## UNC45B, Protein unc-45 homolog B in Homo sapiens [Q8IWX7]

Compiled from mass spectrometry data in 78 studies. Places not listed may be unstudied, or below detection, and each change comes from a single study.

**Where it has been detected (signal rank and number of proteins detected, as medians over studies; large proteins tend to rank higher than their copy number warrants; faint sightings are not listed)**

* stem cell-derived cardiomyocyte aggregates — #130 of 4000 (1 study)
* iPSC-derived cardioids — #140 of 4600 (1 study)
* iPSC-derived cardiac cells — #190 of 6800 (1 study)
* right atrium — #330 of 5200 (2 studies, 220 to 430)
* cardiac organoids — #330 of 5200 (2 studies, 230 to 430)
* cardiac microtissue — #260 of 3300 (1 study)
* left atrium — #350 of 5300 (1 study)
* left atrial appendage — #260 of 2200 (1 study)
* heart left ventricle — #330 of 3100 (5 studies, 200 to 880)
* left ventricle — #520 of 5000 (5 studies, 350 to 800)
* iPSC-derived cardiomyocytes — #500 of 4600 (8 studies, middle half 170 to 1500)
* interventricular septum — #740 of 5400 (1 study)
* soleus muscle — #720 of 4700 (2 studies, 90 to 1300)
* skeletal muscle — #490 of 2100 (17 studies, middle half 390 to 610)
* type 2 skeletal muscle fibers — #520 of 1900 (1 study)
* midbrain organoids — #980 of 6300 (1 study)
* skeletal muscle fibers — #610 of 2200 (7 studies, 420 to 1100)
* heart — #790 of 3500 (4 studies, 200 to 1300)
* left ventricle myocardium — #710 of 2700 (3 studies, 560 to 1000)
* right atrial appendage — #890 of 3900 (1 study)
* right ventricle myocardium — #750 of 2600 (1 study)
* myocardium — #850 of 2800 (1 study)
* muscle-tendon tissue — #970 of 3000 (1 study)
* type 1 skeletal muscle fibers — #930 of 1900 (1 study)
* iPSC-derived myoblasts — #2100 of 5700 (1 study)
* myotubes — #1400 of 2500 (3 studies, 720 to 1800)
* mitral valve — #1900 of 3000 (1 study)

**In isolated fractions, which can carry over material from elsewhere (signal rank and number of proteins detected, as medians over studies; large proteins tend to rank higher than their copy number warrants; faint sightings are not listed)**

* myotubes, culture medium — #590 of 2500 (1 study)

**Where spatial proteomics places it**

* cytosol — iPSC-CMs

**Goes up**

* human embryonic stem cell-derived skeletal muscle myotubes (GENEA016 line) differentiated in culture | testosterone, follistatin and myokine cocktail combined vs untreated | 1.7-fold (n=3)
* human embryonic stem cell-derived skeletal muscle myotubes (GENEA016 line) differentiated in culture | follistatin vs untreated | 1.9-fold (n=3)
* H9 human embryonic stem cells differentiating into induced neurons by NGN2 induction | day 1 vs day 0 of neuronal differentiation | 3.3-fold (n=2)
* H9 human embryonic stem cells differentiating into induced neurons by NGN2 induction | day 2 vs day 0 of neuronal differentiation | 50-fold (n=2)
* H9 human embryonic stem cells differentiating into induced neurons by NGN2 induction | day 4 vs day 0 of neuronal differentiation | 77-fold (n=2)
* H9 human embryonic stem cells differentiating into induced neurons by NGN2 induction | day 6 vs day 0 of neuronal differentiation | 37-fold (n=2); this study has 7 more such comparisons
* human H9 embryonic stem cell-derived induced neurons at day 20 of differentiation | ATG12 knockout vs wild type | 1.7-fold (n=4)
* human iPSC-derived cells carrying doxycycline-inducible NGN2, cultured feeder-free | day 7 of neuronal induction vs undifferentiated iPSCs | quantified only in Day 7 neurons (n=3)
* human iPSC-derived cells carrying doxycycline-inducible NGN2, cultured feeder-free | day 14 of neuronal induction vs undifferentiated iPSCs | quantified only in Day 14 neurons (n=3)
* human iPSC-derived cardiomyocytes | day 60 vs day 5 of maturation, wild type | 80-fold (n=3)
* human iPSC-derived cardiomyocytes | day 60 vs day 5 of maturation, cTnC D65A mutant | 33-fold (n=3)
* human KOLF2.1J iPSCs differentiated into neurons in culture | day 3 of neuronal differentiation vs undifferentiated iPSCs | 2.7-fold (n=5)
* human NGN3-inducible iPSC-derived neurons (NGN3m line) differentiated in culture | day 3 vs day 0 of doxycycline-induced NGN3 differentiation | quantified only in Day 3 (n=3)
* human NGN3-inducible iPSC-derived neurons (NGN3m line) differentiated in culture | day 5 vs day 0 of doxycycline-induced NGN3 differentiation | quantified only in Day 5 (n=3)
* immortalized human KM155C25 skeletal muscle satellite cells | differentiation day 2 (48 h) vs proliferating myoblasts (day -1) | 2.5-fold (n=3)
* immortalized human KM155C25 skeletal muscle satellite cells | differentiation day 3 (72 h) vs proliferating myoblasts (day -1) | 6.1-fold (n=3)
* immortalized human KM155C25 skeletal muscle satellite cells | differentiation day 4 (96 h) vs proliferating myoblasts (day -1) | 8.3-fold (n=3)
* human MO3.13 oligodendroglial cell line | PMA (96 h) vs untreated | quantified only in PMA 96 h (n=3)
* human MO3.13 oligodendroglial cell line | PMA vs untreated | 21-fold (n=3)
* immortalized human skeletal muscle cells (7304.1 line) in differentiation medium | USP18 knockdown vs control siRNA, both in differentiation medium | 1.7-fold (n=3)
* immortalized human skeletal muscle cells (7304.1 line) in differentiation medium vs immortalized human skeletal muscle cells (7304.1 line) in proliferation medium | differentiation medium vs proliferation medium | quantified only in differentiated control (n=3)
* primary human myotubes differentiated in culture from skeletal muscle myoblasts in serum-free medium | IGF1 supplementation vs none, day 3 of differentiation | 1.9-fold (n=4)
* primary human myotubes differentiated in culture from skeletal muscle myoblasts in serum-free medium | IGF1 supplementation vs none, day 5 of differentiation | 1.6-fold (n=4)
* primary human myotubes differentiated in culture from skeletal muscle myoblasts in serum-free medium | IGF1 supplementation vs none, day 10 of differentiation | 1.5-fold (n=4)
* primary human myotubes differentiated in culture from skeletal muscle myoblasts in serum-free medium | day 10 vs day 1 of differentiation, without IGF1 | 3.2-fold (n=4)
* primary human myotubes differentiated in culture from skeletal muscle myoblasts in serum-free medium | day 10 vs day 1 of differentiation, with IGF1 | 4.8-fold (n=4)

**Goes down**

* human KOLF2.1J iPSCs differentiated into neurons in culture | day 7 of neuronal differentiation vs undifferentiated iPSCs | 2-fold (n=5)
* human KOLF2.1J iPSCs differentiated into neurons in culture | day 10 of neuronal differentiation vs undifferentiated iPSCs | 4-fold (n=5)
* human KOLF2.1J iPSCs differentiated into neurons in culture | day 14 of neuronal differentiation vs undifferentiated iPSCs | 7.4-fold (n=5)
* human KOLF2.1J iPSCs differentiated into neurons in culture | day 21 of neuronal differentiation vs undifferentiated iPSCs | 7.2-fold (n=5)

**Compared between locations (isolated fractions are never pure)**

* Homo sapiens skeletal muscle | type II vs type I fibers, before training | 2.1-fold higher (n=12)
* Homo sapiens skeletal muscle | type II vs type I fibers, before training | 2-fold higher (n=12)
* Homo sapiens | type 2 vs type 1 fibres, before training | 1.8-fold higher (n=5)

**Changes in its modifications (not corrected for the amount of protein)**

* K263 ubiquitylation (GlyGly on lysine) (Q8IWX7): left atrial appendage tissue of patients undergoing cardiac valve surgery | atrial fibrillation vs sinus rhythm | 1.9-fold lower (n=3)